CAR 22:2

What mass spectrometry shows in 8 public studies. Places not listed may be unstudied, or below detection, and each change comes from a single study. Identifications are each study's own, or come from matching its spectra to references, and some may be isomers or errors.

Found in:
• left ventricle (Homo sapiens); 2 studies
• liver (Mus musculus); 2 studies
• liver (Macaca fascicularis); 1 study
• hepatic portal vein serum (Macaca fascicularis); 1 study
• skeletal muscle (Mus musculus); 1 study
• intestinal epithelial cells (Mus musculus); 1 study
• lung (Mus musculus); 1 study
• liver tumor (Mus musculus); 1 study
• blood plasma (Rattus norvegicus); 1 study

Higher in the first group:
• intestinal epithelial cells from the proximal small intestine of adult Dars2 fl/fl mice | Dars2 knockout vs control, both Dars2 fl/fl mice given tamoxifen | 200-fold (n=8)